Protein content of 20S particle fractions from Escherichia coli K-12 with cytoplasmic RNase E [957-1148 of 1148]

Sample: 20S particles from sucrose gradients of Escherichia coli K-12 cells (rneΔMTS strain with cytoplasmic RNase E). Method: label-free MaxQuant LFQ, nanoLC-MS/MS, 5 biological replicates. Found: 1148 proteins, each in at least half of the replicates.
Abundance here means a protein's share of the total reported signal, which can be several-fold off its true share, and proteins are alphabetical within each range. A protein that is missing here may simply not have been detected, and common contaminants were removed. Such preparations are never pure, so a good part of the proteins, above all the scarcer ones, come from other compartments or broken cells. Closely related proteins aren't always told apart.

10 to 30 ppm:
- ade
- aphA
- azoR
- cysI
- dnaA
- efeO
- entC
- fecB
- gatD
- gdhA
- gltI
- gss
- ibpA
- ispU
- metL
- mug
- potC
- purF
- purH
- rihC
- rraB
- sdhC
- sfsA
- thrA
- trmH
- tsaD
- ubiK
- ushA
- waaQ
- yaiI
- ybfF
- yciT
- ydhQ
- ydhR
- yjhR
- yniA
- ypfJ
- yqfB

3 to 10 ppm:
- adhP
- ampC
- arcB
- argG
- argT
- artM
- asmA
- asnA
- avtA
- cbpA
- cca
- chiA
- clpA
- cmoM
- corC
- csqR
- dapE
- dcm
- dedD
- der
- dnaQ
- dppD
- dsbG
- dsdA
- dtpA
- ebgA
- fabY
- fimC
- frdC
- ftsP
- galT
- ghrA
- glgP
- gltL
- gluQ
- gph
- gppA
- gutQ
- hemD
- hsdR
- hybC
- ilvE
- kgtP
- lapA
- ldcA
- lexA
- lplA
- lptE
- lptM
- mdaB
- mdlA
- mdoH
- mdtK
- metH
- metJ
- mfd
- mgsA
- msrA
- mutS
- nagC
- nagE
- nhaB
- nudC
- nuoA
- oxyR
- pcnB
- pheA
- pncC
- ppnN
- ppnP
- purN
- putA
- rlmA
- rlmD
- rlmL
- rluA
- rnhA
- rpoH
- rseP
- rstA
- rsxB
- ruvB
- sbcC
- sufD
- syd
- tehB
- thiL
- tolC
- tonB
- treB
- tyrA
- uvrD
- uxuA
- waaG
- waaO
- wbbJ
- wbbK
- wecG
- xseA
- ybaL
- ybiV
- yciC
- yciN
- yciY
- yeaG
- yfcL
- yfiH
- ygiN
- yhbS
- yhdE
- yiaD
- yidA
- yieP
- yigI
- yihI
- yjcS
- yjiA
- yjjU
- yjjX
- yoaE
- yqgE
- yrdA
- zapB
- znuC

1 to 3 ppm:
- alr
- dgcJ
- dkgB
- endA
- fecE
- hisB
- lhgD
- livJ
- lysP
- murJ
- murQ
- ptrA
- recR
- rluF
- rsxG
- sbmA
- slyX
- trpA
- waaB
- waaU
- yciK
- ygjP
- yidR
- yigL
- yqjC

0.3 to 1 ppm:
- ampD
- ihfB
- mnmC
- tadA
- ybiW